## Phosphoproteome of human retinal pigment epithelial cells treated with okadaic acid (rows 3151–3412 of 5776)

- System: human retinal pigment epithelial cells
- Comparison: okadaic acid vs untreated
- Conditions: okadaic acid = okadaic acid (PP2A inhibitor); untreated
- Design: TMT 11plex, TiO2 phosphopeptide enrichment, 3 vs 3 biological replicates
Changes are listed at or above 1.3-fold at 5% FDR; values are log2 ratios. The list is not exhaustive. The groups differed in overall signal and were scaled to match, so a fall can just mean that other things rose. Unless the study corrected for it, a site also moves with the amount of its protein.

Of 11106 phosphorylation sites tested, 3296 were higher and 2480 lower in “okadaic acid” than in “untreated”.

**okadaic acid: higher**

| symbol | site | protein id | description | log2 ratio | same direction in | q |
| --- | --- | --- | --- | --- | --- | --- |
| AHNAK | S2387 | Q09666 | Neuroblast differentiation-associated protein AHNAK | +1.0 | 3/3 | 0.0003 |
| PFKP | S783 | Q01813 | ATP-dependent 6-phosphofructokinase, platelet type | +1.0 | 3/3 | 0.0001 |
| HNRNPM | S618 | P52272 | Heterogeneous nuclear ribonucleoprotein M | +1.0 | 3/3 | 0.0005 |
| MYO9B | S1405 | Q13459 | Unconventional myosin-IXb | +1.0 | 3/3 | 2e-05 |
| STARD3NL | S39 | O95772 | STARD3 N-terminal-like protein | +1.0 | 3/3 | 1e-05 |
| GTF2I | S784 | P78347 | General transcription factor II-I | +1.0 | 3/3 | 0.004 |
| PABPC1/PABPC3 | S629 | P11940 | Polyadenylate-binding protein 1 | +1.0 | 3/3 | 0.0003 |
| HJURP | S520 | Q8NCD3 | Holliday junction recognition protein | +1.0 | 3/3 | 0.001 |
| CIT | S1343 | O14578 | Citron Rho-interacting kinase | +1.0 | 3/3 | 0.0008 |
| BTF3L4 | S153 | Q96K17 | Transcription factor BTF3 homolog 4 | +1.0 | 3/3 | 0.001 |
| KRT18 | Y13 | P05783 | Keratin, type I cytoskeletal 18 | +1.0 | 3/3 | 5e-05 |
| GSK3B | S25 | P49841 | Glycogen synthase kinase-3 beta | +1.0 | 3/3 | 0.002 |
| BIRC6 | S3578 | Q9NR09 | Dual E2 ubiquitin-conjugating enzyme/E3 ubiquitin-protein ligase BIRC6 | +1.0 | 3/3 | 0.0005 |
| EHBP1 | S649 | Q8NDI1 | EH domain-binding protein 1 | +1.0 | 3/3 | 5e-05 |
| AKAP11 | S433 | Q9UKA4 | A-kinase anchor protein 11 | +1.0 | 3/3 | 5e-05 |
| SNX1 | S188 | Q13596 | Sorting nexin-1 | +1.0 | 3/3 | 0.003 |
| SF3B1 | T244 | O75533 | Splicing factor 3B subunit 1 | +1.0 | 3/3 | 0.0001 |
| TNKS1BP1 | S435 | Q9C0C2 | 182 kDa tankyrase-1-binding protein | +1.0 | 3/3 | 8e-06 |
| CCDC9B | S448 | Q6ZUT6 | Coiled-coil domain-containing protein 9B | +1.0 | 3/3 | 0.0001 |
| THOC5 | T328 | Q13769 | THO complex subunit 5 | +1.0 | 3/3 | 2e-05 |
| RCN2 | T137 | Q14257 | Reticulocalbin-2 | +1.0 | 3/3 | 0.0003 |
| TOR4A | S7 | Q9NXH8 | Torsin-4A | +1.0 | 3/3 | 1e-05 |
| EXOC1 | S473 | Q9NV70 | Exocyst complex component 1 | +1.0 | 3/3 | 0.001 |
| CENPO | S35 | Q9BU64 | Centromere protein O | +1.0 | 3/3 | 1e-05 |
| LRCH3 | S415 | Q96II8 | DISP complex protein LRCH3 | +1.0 | 3/3 | 2e-05 |
| ZC3H7B | S364 | Q9UGR2 | Zinc finger CCCH domain-containing protein 7B | +1.0 | 3/3 | 0.0008 |
| HJURP | S686 | Q8NCD3 | Holliday junction recognition protein | +1.0 | 3/3 | 0.0001 |
| SZRD1 | S107 | Q7Z422 | SUZ RNA-binding domain-containing | +1.0 | 3/3 | 1e-05 |
| JUN | T239 | P05412 | Transcription factor Jun | +1.0 | 3/3 | 8e-05 |
| SLK | S655 | Q9H2G2 | STE20-like serine/threonine-protein kinase | +1.0 | 3/3 | 0.0008 |
| TRRAP | S2077 | Q9Y4A5 | Transformation/transcription domain-associated protein | +1.0 | 3/3 | 0.0001 |
| EIF3C/EIF3CL | S909 | Q99613 | Eukaryotic translation initiation factor 3 subunit C | +1.0 | 3/3 | 6e-05 |
| BTF3/BTF3L4 | T82 | P20290 | Transcription factor BTF3 | +1.0 | 3/3 | 0.0001 |
| CLSPN | S810 | Q9HAW4 | Claspin | +1.0 | 3/3 | 0.002 |
| JUN/JUND | S73 | P05412 | Transcription factor Jun | +1.0 | 3/3 | 0.002 |
| KCNQ5 | S902 | Q9NR82 | Potassium voltage-gated channel subfamily KQT member 5 | +1.0 | 3/3 | 4e-05 |
| SCAF8 | S779 | Q9UPN6 | SR-related and CTD-associated factor 8 | +1.0 | 3/3 | 8e-05 |
| VIM | S72 | P08670 | Vimentin | +1.0 | 3/3 | 0.0002 |
| HDGF | S103 | P51858 | Hepatoma-derived growth factor | +1.0 | 3/3 | 0.001 |
| BOD1L1 | S2932 | Q8NFC6 | Biorientation of chromosomes in cell division protein 1-like 1 | +1.0 | 3/3 | 2e-05 |
| CEP55 | S436 | Q53EZ4 | Centrosomal protein of 55 kDa | +1.0 | 3/3 | 0.0005 |
| TBC1D2B | T277 | Q9UPU7 | TBC1 domain family member 2B | +1.0 | 3/3 | 6e-05 |
| MARCKS | S118 | P29966 | Myristoylated alanine-rich C-kinase substrate | +1.0 | 3/3 | 3e-05 |
| STAG1 | S1093 | Q8WVM7 | Cohesin subunit SA-1 | +1.0 | 3/3 | 5e-05 |
| ZYX | S303 | Q15942 | Zyxin | +1.0 | 3/3 | 1e-05 |
| ANLN | S339 | Q9NQW6 | Anillin | +1.0 | 3/3 | 3e-05 |
| TMSB10 | T23 | P63313 | Thymosin beta-10 | +1.0 | 3/3 | 0.003 |
| RBM26 | S518 | Q5T8P6 | RNA-binding protein 26 | +1.0 | 3/3 | 2e-05 |
| MARK3 | S411 and/or S412 | P27448 | MAP/microtubule affinity-regulating kinase 3 | +1.0 | 3/3 | 0.006 |
| MATR3 | S11 | P43243 | Matrin-3 | +1.0 | 3/3 | 7e-05 |
| AHNAK2 | S365 | Q8IVF2 | Protein AHNAK2 | +1.0 | 3/3 | 0.004 |
| NCOR2 | T1891 | Q9Y618 | Nuclear receptor corepressor 2 | +1.0 | 3/3 | 0.001 |
| ADD3 | S402 | Q9UEY8 | Gamma-adducin | +1.0 | 3/3 | 9e-05 |
| SMG5 | S843 | Q9UPR3 | Nonsense-mediated mRNA decay factor SMG5 | +1.0 | 3/3 | 0.002 |
| FNDC3B | S260 | Q53EP0 | Fibronectin type III domain-containing protein 3B | +1.0 | 3/3 | 7e-05 |
| TJP1 | S992 | Q07157 | Tight junction protein 1 | +1.0 | 3/3 | 0.0002 |
| EPS15L1 | S593 | Q9UBC2 | Epidermal growth factor receptor substrate 15-like 1 | +1.0 | 3/3 | 0.0007 |
| PHLDB1 | S506 | Q86UU1 | Pleckstrin homology-like domain family B member 1 | +1.0 | 3/3 | 0.0002 |
| SRSF6 | S92 | Q13247 | Serine/arginine-rich splicing factor 6 | +1.0 | 3/3 | 4e-05 |
| DYNC1I2 | T95 | Q13409 | Cytoplasmic dynein 1 intermediate chain 2 | +1.0 | 3/3 | 3e-05 |
| KSR1/KSR2 | S888 | Q8IVT5 | Kinase suppressor of Ras 1 | +1.0 | 3/3 | 0.0002 |
| KDM3B | S798 | Q7LBC6 | Lysine-specific demethylase 3B | +1.0 | 3/3 | 4e-05 |
| RPS6KA4 | S745 | O75676 | Ribosomal protein S6 kinase alpha-4 | +1.0 | 3/3 | 2e-05 |
| UBQLN4/UBQLN1 | S274 | Q9NRR5 | Ubiquilin-4 | +1.0 | 3/3 | 0.001 |
| BAG3 | S274 | O95817 | BAG family molecular chaperone regulator 3 | +1.0 | 3/3 | 7e-06 |
| EIF4EBP1 | S112 | Q13541 | Eukaryotic translation initiation factor 4E-binding protein 1 | +1.0 | 3/3 | 0.0002 |
| CIT | S433 | O14578 | Citron Rho-interacting kinase | +1.0 | 3/3 | 3e-05 |
| WASF2 | S284 | Q9Y6W5 | Actin-binding protein WASF2 | +1.0 | 3/3 | 1e-05 |
| MTA1 | S639 | Q13330 | Metastasis-associated protein MTA1 | +1.0 | 3/3 | 1e-05 |
| PLEKHA2 | S349 | Q9HB19 | Pleckstrin homology domain-containing family A member 2 | +1.0 | 3/3 | 0.0003 |
| VPS50 | S15 | Q96JG6 | Syndetin | +1.0 | 3/3 | 5e-05 |
| GAPVD1 | S566 and/or S569 | Q14C86 | GTPase-activating protein and VPS9 domain-containing protein 1 | +1.0 | 3/3 | 0.0004 |
| PPP1R18 | S175 | Q6NYC8 | Phostensin | +1.0 | 3/3 | 8e-05 |
| SNX14 | S485 | Q9Y5W7 | Sorting nexin-14 | +1.0 | 3/3 | 0.0003 |
| ZC2HC1A | S223 | Q96GY0 | Zinc finger C2HC domain-containing protein 1A | +1.0 | 3/3 | 7e-05 |
| DPYSL3 | S539 | Q14195 | Dihydropyrimidinase-related protein 3 | +1.0 | 3/3 | 1e-05 |
| AHNAK | S3426 | Q09666 | Neuroblast differentiation-associated protein AHNAK | +1.0 | 3/3 | 0.001 |
| PRKRA | T20 | O75569 | Interferon-inducible double-stranded RNA-dependent protein kinase activator A | +1.0 | 3/3 | 0.0001 |
| MARK2 | S40 | Q7KZI7 | Serine/threonine-protein kinase MARK2 | +1.0 | 3/3 | 0.001 |
| OGFR | S403 | Q9NZT2 | Opioid growth factor receptor | +1.0 | 3/3 | 0.001 |
| TRIO | S2455 | O75962 | Triple functional domain protein | +1.0 | 3/3 | 0.0005 |
| KCTD12 | S200 | Q96CX2 | BTB/POZ domain-containing protein KCTD12 | +1.0 | 3/3 | 6e-05 |
| MARCKS | S163 | P29966 | Myristoylated alanine-rich C-kinase substrate | +1.0 | 3/3 | 0.005 |
| AMPD2 | S154 | Q01433 | AMP deaminase 2 | +1.0 | 3/3 | 0.0002 |
| VAPB | S156 | O95292 | Vesicle-associated membrane protein-associated protein B/C | +1.0 | 3/3 | 0.0002 |
| BAG3 | S279 | O95817 | BAG family molecular chaperone regulator 3 | +1.0 | 3/3 | 9e-06 |
| DBN1 | S342 | Q16643 | Drebrin | +1.0 | 3/3 | 3e-05 |
| NCAPH | S92 | Q15003 | Condensin complex subunit 2 | +1.0 | 3/3 | 0.0002 |
| RNASEH2A | S298 | O75792 | Ribonuclease H2 subunit A | +1.0 | 3/3 | 0.001 |
| DDX17 | S599 | Q92841 | Probable ATP-dependent RNA helicase DDX17 | +1.0 | 3/3 | 0.001 |
| SARS1 | S491 | P49591 | Serine--tRNA ligase, cytoplasmic | +1.0 | 3/3 | 0.007 |
| TCOF1 | T173 | Q13428 | Treacle protein | +1.0 | 3/3 | 5e-05 |
| CD2AP | S256 | Q9Y5K6 | CD2-associated protein | +1.0 | 3/3 | 4e-05 |
| PHLDB2 | S95 | Q86SQ0 | Pleckstrin homology-like domain family B member 2 | +1.0 | 3/3 | 4e-05 |
| STX6 | S152 | O43752 | Syntaxin-6 | +1.0 | 3/3 | 6e-05 |
| CRTC3 | S62 | Q6UUV7 | CREB-regulated transcription coactivator 3 | +1.0 | 3/3 | 3e-05 |
| ARHGEF11 | S14 | O15085 | Rho guanine nucleotide exchange factor 11 | +1.0 | 3/3 | 2e-05 |
| NAP1L1 | T62 | P55209 | Nucleosome assembly protein 1-like 1 | +1.0 | 3/3 | 9e-05 |
| PHLDB2 | T404 | Q86SQ0 | Pleckstrin homology-like domain family B member 2 | +1.0 | 3/3 | 2e-05 |
| PLEKHA5 | S930 | Q9HAU0 | Pleckstrin homology domain-containing family A member 5 | +1.0 | 3/3 | 0.001 |
| TUBA1B/TUBA1A/TUBA3D/… | S287 | P68363 | Tubulin alpha-1B chain | +1.0 | 3/3 | 0.002 |
| NCOR2 | S1262 | Q9Y618 | Nuclear receptor corepressor 2 | +1.0 | 3/3 | 0.002 |
| CAVIN1 | S127 | Q6NZI2 | Caveolae-associated protein 1 | +1.0 | 3/3 | 0.0002 |
| PCNT | S1653 | O95613 | Pericentrin | +1.0 | 3/3 | 0.0001 |
| BUD13 | S271 | Q9BRD0 | BUD13 homolog | +1.0 | 3/3 | 0.001 |
| BCLAF1 | S268 | Q9NYF8 | Bcl-2-associated transcription factor 1 | +1.0 | 3/3 | 0.01 |
| GTF2I | S412 | P78347 | General transcription factor II-I | +1.0 | 3/3 | 0.0006 |
| MOB1B/MOB1A | T35 | Q7L9L4 | MOB kinase activator 1B | +1.0 | 3/3 | 4e-05 |
| FKBP8 | S296 | Q14318 | Peptidyl-prolyl cis-trans isomerase FKBP8 | +1.0 | 3/3 | 0.0001 |
| SVIL | S50 | O95425 | Supervillin | +1.0 | 3/3 | 4e-05 |
| SORBS3 | S395 | O60504 | Vinexin | +1.0 | 3/3 | 0.0002 |
| WASF2 | S429 | Q9Y6W5 | Actin-binding protein WASF2 | +1.0 | 3/3 | 0.003 |
| CSNK1A1 | T321 | P48729 | Casein kinase I isoform alpha | +1.0 | 3/3 | 6e-05 |
| ETAA1 | S917 | Q9NY74 | Ewing's tumor-associated antigen 1 | +1.0 | 3/3 | 0.02 |
| PPFIBP1 | S636 | Q86W92 | Liprin-beta-1 | +1.0 | 3/3 | 0.0002 |
| PSD3 | S770 | Q9NYI0 | PH and SEC7 domain-containing protein 3 | +1.0 | 3/3 | 0.0003 |
| LIMD1 | S233 | Q9UGP4 | LIM domain-containing protein 1 | +1.0 | 3/3 | 5e-05 |
| MKI67 | T1923 | P46013 | Proliferation marker protein Ki-67 | +1.0 | 3/3 | 0.0008 |
| TNKS1BP1 | S178 | Q9C0C2 | 182 kDa tankyrase-1-binding protein | +1.0 | 3/3 | 0.0002 |
| RTN3 | S591 | O95197 | Reticulon-3 | +1.0 | 3/3 | 0.0005 |
| SZT2 | S1225 | Q5T011 | KICSTOR complex protein SZT2 | +1.0 | 3/3 | 0.0004 |
| IRAK1 | S591 | P51617 | Interleukin-1 receptor-associated kinase 1 | +1.0 | 3/3 | 4e-05 |
| TFRC | S34 | P02786 | Transferrin receptor protein 1 | +1.0 | 3/3 | 0.0001 |
| HMGA1/HMGA2 | S64 | P17096 | High mobility group protein HMG-I/HMG-Y | +1.0 | 3/3 | 0.0002 |
| MKI67 | S374 | P46013 | Proliferation marker protein Ki-67 | +1.0 | 3/3 | 0.002 |
| PSMD11 | S23 | O00231 | 26S proteasome non-ATPase regulatory subunit 11 | +1.0 | 3/3 | 0.001 |
| CLASP2 | S994 | O75122 | CLIP-associating protein 2 | +1.0 | 3/3 | 5e-05 |
| AKAP11 | S444 | Q9UKA4 | A-kinase anchor protein 11 | +1.0 | 3/3 | 5e-05 |
| OPTN | T525 | Q96CV9 | Optineurin | +1.0 | 3/3 | 2e-05 |
| MAP2 | T1628 and/or T1631 | P11137 | Microtubule-associated protein 2 | +1.0 | 3/3 | 5e-05 |
| CD2AP | T254 | Q9Y5K6 | CD2-associated protein | +1.0 | 3/3 | 3e-05 |

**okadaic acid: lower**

| symbol | residue | accession | name | log2 ratio | same direction in | q |
| --- | --- | --- | --- | --- | --- | --- |
| SRRM1 | S393 | Q8IYB3 | Serine/arginine repetitive matrix protein 1 | -0.5 | 3/3 | 0.0005 |
| QTRT1 | S9 | Q9BXR0 | Queuine tRNA-ribosyltransferase catalytic subunit 1 | -0.5 | 3/3 | 0.02 |
| HUWE1 | S2593 | Q7Z6Z7 | E3 ubiquitin-protein ligase HUWE1 | -0.5 | 3/3 | 0.03 |
| ZC3H18 | S893 | Q86VM9 | Zinc finger CCCH domain-containing protein 18 | -0.5 | 3/3 | 0.0004 |
| GTF2I | S674 | P78347 | General transcription factor II-I | -0.5 | 3/3 | 0.0004 |
| GPATCH4 | S137 | Q5T3I0 | G patch domain-containing protein 4 | -0.5 | 3/3 | 0.02 |
| THRAP3 | S535 | Q9Y2W1 | Thyroid hormone receptor-associated protein 3 | -0.5 | 3/3 | 0.0004 |
| AP3B1 | S752 | O00203 | AP-3 complex subunit beta-1 | -0.5 | 3/3 | 0.01 |
| SUCO | S1103 | Q9UBS9 | SUN domain-containing ossification factor | -0.5 | 3/3 | 0.002 |
| ADNP | S953 | Q9H2P0 | Activity-dependent neuroprotector homeobox protein | -0.5 | 3/3 | 0.0004 |
| DOCK7 | S182 | Q96N67 | Dedicator of cytokinesis protein 7 | -0.5 | 3/3 | 0.008 |
| MTMR14 | S415 | Q8NCE2 | Phosphatidylinositol-3,5-bisphosphate 3-phosphatase MTMR14 | -0.5 | 3/3 | 0.002 |
| MPHOSPH8 | S164 | Q99549 | M-phase phosphoprotein 8 | -0.5 | 3/3 | 0.002 |
| SOWAHC | S226 | Q53LP3 | Ankyrin repeat domain-containing protein SOWAHC | -0.5 | 3/3 | 0.03 |
| ZNF687 | S1057 | Q8N1G0 | Zinc finger protein 687 | -0.5 | 3/3 | 0.002 |
| NGDN | S143 | Q8NEJ9 | Neuroguidin | -0.5 | 3/3 | 0.001 |
| SRRM1 | S904 | Q8IYB3 | Serine/arginine repetitive matrix protein 1 | -0.5 | 3/3 | 0.0006 |
| XRN2 | S501 | Q9H0D6 | 5'-3' exoribonuclease 2 | -0.5 | 3/3 | 0.0004 |
| ARHGAP29 | S949 | Q52LW3 | Rho GTPase-activating protein 29 | -0.5 | 3/3 | 0.002 |
| DNAJB2 | T308 | P25686 | DnaJ homolog subfamily B member 2 | -0.5 | 3/3 | 0.01 |
| TJP1 | S617 | Q07157 | Tight junction protein 1 | -0.5 | 3/3 | 0.0009 |
| ICE1 | S1854 | Q9Y2F5 | Little elongation complex subunit 1 | -0.5 | 3/3 | 0.006 |
| ZNF532 | S298 | Q9HCE3 | Zinc finger protein 532 | -0.5 | 3/3 | 0.01 |
| HERC2 | S2928 | O95714 | E3 ubiquitin-protein ligase HERC2 | -0.5 | 3/3 | 0.04 |
| SRRM2 | S1900 and/or S1905 | Q9UQ35 | Serine/arginine repetitive matrix protein 2 | -0.5 | 3/3 | 0.005 |
| SRRM1 | S389 | Q8IYB3 | Serine/arginine repetitive matrix protein 1 | -0.5 | 3/3 | 0.0005 |
| STK11IP | S482 | Q8N1F8 | Serine/threonine-protein kinase 11-interacting protein | -0.5 | 3/3 | 0.001 |
| GTF3A | S175 | Q92664 | Transcription factor IIIA | -0.5 | 3/3 | 0.01 |
| POLR1D | S104 | P0DPB5 | Protein POLR1D, isoform 2 | -0.5 | 3/3 | 0.0003 |
| ADAM9 | S758 | Q13443 | Disintegrin and metalloproteinase domain-containing protein 9 | -0.5 | 3/3 | 0.002 |
| TP53BP1 | S552 | Q12888 | TP53-binding protein 1 | -0.5 | 3/3 | 0.001 |
| GDI2 | S61 | P50395 | Rab GDP dissociation inhibitor beta | -0.5 | 3/3 | 0.004 |
| SRRM1 | S715 | Q8IYB3 | Serine/arginine repetitive matrix protein 1 | -0.5 | 3/3 | 0.0006 |
| CDK13 | T1246 | Q14004 | Cyclin-dependent kinase 13 | -0.5 | 3/3 | 0.02 |
| ZBTB7A | S341 | O95365 | Zinc finger and BTB domain-containing protein 7A | -0.5 | 3/3 | 0.002 |
| MED1 | S1463 | Q15648 | Mediator of RNA polymerase II transcription subunit 1 | -0.5 | 3/3 | 0.005 |
| DCAF8 | S129 | Q5TAQ9 | DDB1- and CUL4-associated factor 8 | -0.5 | 3/3 | 0.0006 |
| CAMSAP1 | S827 | Q5T5Y3 | Calmodulin-regulated spectrin-associated protein 1 | -0.5 | 3/3 | 0.001 |
| SLX4 | S1185 | Q8IY92 | Structure-specific endonuclease subunit SLX4 | -0.5 | 3/3 | 0.04 |
| SNX24 | S113 | Q9Y343 | Sorting nexin-24 | -0.5 | 3/3 | 0.04 |
| SETD2 | S2080 and/or S2082 | Q9BYW2 | Histone-lysine N-methyltransferase SETD2 | -0.5 | 3/3 | 0.001 |
| TCOF1 | S381 | Q13428 | Treacle protein | -0.5 | 3/3 | 0.0007 |
| CENPA | S17 and/or S19 | P49450 | Histone H3-like centromeric protein A | -0.5 | 3/3 | 0.0003 |
| FAM171A1 | S422 | Q5VUB5 | Protein FAM171A1 | -0.5 | 3/3 | 0.02 |
| RBM39 | S136 | Q14498 | RNA-binding protein 39 | -0.5 | 3/3 | 0.002 |
| MTCL2 | S1255 | O94964 | Microtubule cross-linking factor 2 | -0.5 | 3/3 | 0.0009 |
| CCNB2 | S92 | O95067 | G2/mitotic-specific cyclin-B2 | -0.5 | 3/3 | 0.03 |
| MAP4 | S696 | P27816 | Microtubule-associated protein 4 | -0.5 | 3/3 | 0.001 |
| GTPBP4 | S472 | Q9BZE4 | GTP-binding protein 4 | -0.5 | 3/3 | 0.007 |
| LUZP1 | S394 | Q86V48 | Leucine zipper protein 1 | -0.5 | 3/3 | 0.0005 |
| MAP1A | T532 | P78559 | Microtubule-associated protein 1A | -0.5 | 3/3 | 0.001 |
| FTH1 | S179 | P02794 | Ferritin heavy chain | -0.5 | 3/3 | 0.002 |
| AKT1 | T450 | P31749 | RAC-alpha serine/threonine-protein kinase | -0.5 | 3/3 | 0.004 |
| SRPRA | S296 and/or S297 and/or S298 | P08240 | Signal recognition particle receptor subunit alpha | -0.5 | 3/3 | 0.007 |
| PRKAR2A | S78 | P13861 | cAMP-dependent protein kinase type II-alpha regulatory subunit | -0.5 | 3/3 | 0.001 |
| WDR75 | S779 and/or S782 | Q8IWA0 | WD repeat-containing protein 75 | -0.5 | 3/3 | 0.002 |
| SETD2 | T1853 | Q9BYW2 | Histone-lysine N-methyltransferase SETD2 | -0.5 | 3/3 | 0.02 |
| BLOC1S3 | T63 and/or S65 | Q6QNY0 | Biogenesis of lysosome-related organelles complex 1 subunit 3 | -0.5 | 3/3 | 0.0006 |
| SF3B2 | S289 | Q13435 | Splicing factor 3B subunit 2 | -0.5 | 3/3 | 0.02 |
| RBM12 | S413 | Q9NTZ6 | RNA-binding protein 12 | -0.5 | 3/3 | 0.003 |
| TMEM230 | S24 | Q96A57 | Transmembrane protein 230 | -0.5 | 3/3 | 0.002 |
| MAST2 | S148 | Q6P0Q8 | Microtubule-associated serine/threonine-protein kinase 2 | -0.5 | 3/3 | 0.04 |
| SEC62 | S117 | Q99442 | Translocation protein SEC62 | -0.5 | 3/3 | 0.001 |
| CD2AP | S510 | Q9Y5K6 | CD2-associated protein | -0.5 | 3/3 | 0.001 |
| HMGN1 | S89 | P05114 | Non-histone chromosomal protein HMG-14 | -0.5 | 3/3 | 0.006 |
| HRH1 | S275 | P35367 | Histamine H1 receptor | -0.5 | 3/3 | 0.02 |
| WBP4 | S262 | O75554 | WW domain-binding protein 4 | -0.5 | 3/3 | 0.02 |
| RPS6 | S235 | P62753 | Small ribosomal subunit protein eS6 | -0.5 | 3/3 | 0.001 |
| CBX3 | S95 | Q13185 | Chromobox protein homolog 3 | -0.5 | 3/3 | 0.0004 |
| SRRM2 | S1824 | Q9UQ35 | Serine/arginine repetitive matrix protein 2 | -0.5 | 3/3 | 0.008 |
| ABI1 | S183 | Q8IZP0 | Abl interactor 1 | -0.5 | 3/3 | 0.001 |
| CCDC93 | S305 | Q567U6 | Coiled-coil domain-containing protein 93 | -0.5 | 3/3 | 0.004 |
| CEP170B | T1137 | Q9Y4F5 | Centrosomal protein of 170 kDa protein B | -0.5 | 3/3 | 0.006 |
| YWHAQ | S232 | P27348 | 14-3-3 protein theta | -0.5 | 3/3 | 0.01 |
| HSP90AB1/HSP90AB2P | S255 | P08238 | Heat shock protein HSP 90-beta | -0.5 | 3/3 | 0.005 |
| EIF4A3 | T163 | P38919 | Eukaryotic initiation factor 4A-III | -0.5 | 3/3 | 0.01 |
| LARP1 | S217 | Q6PKG0 | La-related protein 1 | -0.5 | 3/3 | 0.001 |
| IFT43 | S78 | Q96FT9 | Intraflagellar transport protein 43 homolog | -0.5 | 3/3 | 0.0005 |
| CANX | T562 | P27824 | Calnexin | -0.5 | 3/3 | 0.03 |
| EIF5B | S171 | O60841 | Eukaryotic translation initiation factor 5B | -0.5 | 3/3 | 0.0006 |
| SRRM1 | S638 | Q8IYB3 | Serine/arginine repetitive matrix protein 1 | -0.5 | 3/3 | 0.0006 |
| MAP7D3 | S441 | Q8IWC1 | MAP7 domain-containing protein 3 | -0.5 | 3/3 | 0.02 |
| PTDSS2 | S16 | Q9BVG9 | Phosphatidylserine synthase 2 | -0.5 | 3/3 | 0.0005 |
| SNIP1 | S35 | Q8TAD8 | Smad nuclear-interacting protein 1 | -0.5 | 3/3 | 0.001 |
| SRRM2 | S782 | Q9UQ35 | Serine/arginine repetitive matrix protein 2 | -0.5 | 3/3 | 0.0006 |
| DDX23 | S109 | Q9BUQ8 | Probable ATP-dependent RNA helicase DDX23 | -0.5 | 3/3 | 0.0007 |
| SRRM2 | T1974 | Q9UQ35 | Serine/arginine repetitive matrix protein 2 | -0.5 | 3/3 | 0.008 |
| SRRM2 | S322 | Q9UQ35 | Serine/arginine repetitive matrix protein 2 | -0.5 | 3/3 | 0.002 |
| USP34 | S2488 | Q70CQ2 | Ubiquitin carboxyl-terminal hydrolase 34 | -0.5 | 3/3 | 0.008 |
| SMARCC2 | S306 | Q8TAQ2 | SWI/SNF complex subunit SMARCC2 | -0.5 | 3/3 | 0.0004 |
| SRRM1 | S664 | Q8IYB3 | Serine/arginine repetitive matrix protein 1 | -0.5 | 3/3 | 0.005 |
| SP110 | S256 | Q9HB58 | Sp110 nuclear body protein | -0.5 | 3/3 | 0.002 |
| RNPS1 | S157 | Q15287 | RNA-binding protein with serine-rich domain 1 | -0.5 | 3/3 | 0.0006 |
| RFFL | S229 | Q8WZ73 | E3 ubiquitin-protein ligase rififylin | -0.5 | 3/3 | 0.01 |
| EPS8L2 | S217 | Q9H6S3 | Epidermal growth factor receptor kinase substrate 8-like protein 2 | -0.5 | 3/3 | 0.002 |
| TJP2 | S986 | Q9UDY2 | Tight junction protein 2 | -0.5 | 3/3 | 0.0004 |
| IWS1 | S440 | Q96ST2 | Protein IWS1 homolog | -0.5 | 3/3 | 0.005 |
| SETD5 | S1043 | Q9C0A6 | Histone-lysine N-methyltransferase SETD5 | -0.5 | 3/3 | 0.0007 |
| AKAP8L | S283 | Q9ULX6 | A-kinase anchor protein 8-like | -0.5 | 3/3 | 0.001 |
| MPZL1 | S219 | O95297 | Myelin protein zero-like protein 1 | -0.5 | 3/3 | 0.004 |
| KRR1 | S3 | Q13601 | KRR1 small subunit processome component homolog | -0.5 | 3/3 | 0.0004 |
| SRCAP | S3148 | Q6ZRS2 | Helicase SRCAP | -0.5 | 3/3 | 0.003 |
| DTNBP1 | S316 and/or S321 | Q96EV8 | Dysbindin | -0.5 | 3/3 | 0.004 |
| MYO10 | S1883 | Q9HD67 | Unconventional myosin-X | -0.5 | 3/3 | 0.002 |
| DYRK1B/DYRK1A | Y273 | Q9Y463 | Dual specificity tyrosine-phosphorylation-regulated kinase 1B | -0.5 | 3/3 | 0.01 |
| TMX2 | T210 | Q9Y320 | Thioredoxin-related transmembrane protein 2 | -0.5 | 3/3 | 0.005 |
| UBE2E3 | S8 | Q969T4 | Ubiquitin-conjugating enzyme E2 E3 | -0.5 | 3/3 | 0.005 |
| ETV6 | S213 | P41212 | Transcription factor ETV6 | -0.5 | 3/3 | 0.01 |
| RRP1B | S513 | Q14684 | Ribosomal RNA processing protein 1 homolog B | -0.5 | 3/3 | 0.0007 |
| KRI1 | S171 | Q8N9T8 | Protein KRI1 homolog | -0.5 | 3/3 | 0.0004 |
| PRPF40A | S888 | O75400 | Pre-mRNA-processing factor 40 homolog A | -0.5 | 3/3 | 0.007 |
| NEXN | S80 | Q0ZGT2 | Nexilin | -0.5 | 3/3 | 0.0005 |
| TFIP11 | S59 | Q9UBB9 | Tuftelin-interacting protein 11 | -0.5 | 3/3 | 0.001 |
| MFAP1 | S52 and/or S53 | P55081 | Microfibrillar-associated protein 1 | -0.5 | 3/3 | 0.0004 |
| STUB1 | S23 | Q9UNE7 | E3 ubiquitin-protein ligase CHIP | -0.5 | 3/3 | 0.003 |
| UBE2J1 | S251 | Q9Y385 | Ubiquitin-conjugating enzyme E2 J1 | -0.5 | 3/3 | 0.004 |
| GTF3C2 | S220 | Q8WUA4 | General transcription factor 3C polypeptide 2 | -0.5 | 3/3 | 0.0005 |
| TCOF1 | S906 | Q13428 | Treacle protein | -0.5 | 3/3 | 0.005 |
| PKD2 | S812 | Q13563 | Polycystin-2 | -0.5 | 3/3 | 0.002 |
| PHRF1 | S101 | Q9P1Y6 | PHD and RING finger domain-containing protein 1 | -0.5 | 3/3 | 0.01 |
| POP5 | S154 | Q969H6 | Ribonuclease P/MRP protein subunit POP5 | -0.5 | 3/3 | 0.001 |
| MAST4 | S1523 | O15021 | Microtubule-associated serine/threonine-protein kinase 4 | -0.5 | 3/3 | 0.002 |
| DDX21 | S89 | Q9NR30 | Nucleolar RNA helicase 2 | -0.5 | 3/3 | 0.003 |
| ZNF326 | S270 | Q5BKZ1 | DBIRD complex subunit ZNF326 | -0.5 | 3/3 | 0.002 |
| KIAA1671 | S1366 | Q9BY89 | Uncharacterized protein KIAA1671 | -0.5 | 3/3 | 0.008 |
| PRRC2A | S1092 | P48634 | Protein PRRC2A | -0.5 | 3/3 | 0.004 |
| SRRM2 | S2740 | Q9UQ35 | Serine/arginine repetitive matrix protein 2 | -0.5 | 3/3 | 0.003 |
| BTBD10 | S92 | Q9BSF8 | BTB/POZ domain-containing protein 10 | -0.5 | 3/3 | 0.002 |
| LPIN1 | S293 | Q14693 | Phosphatidate phosphatase LPIN1 | -0.5 | 3/3 | 0.007 |
| SRSF11 | T447 | Q05519 | Serine/arginine-rich splicing factor 11 | -0.5 | 3/3 | 0.0007 |
| HIRIP3 | S551 | Q9BW71 | HIRA-interacting protein 3 | -0.5 | 3/3 | 0.001 |